Labeo rohita ROHU_036648 – Calnexin isoform X1 [A0A498N4K6]

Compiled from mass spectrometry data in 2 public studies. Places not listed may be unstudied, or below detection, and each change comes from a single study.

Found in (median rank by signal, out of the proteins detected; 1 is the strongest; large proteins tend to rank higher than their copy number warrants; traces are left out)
- intestine: rank 330 of 2000 (1 study)
- kidney (Labeo rohita with Edwardsiella tarda): rank 220 of 660 (1 study)
- kidney: rank 270 of 820 (1 study)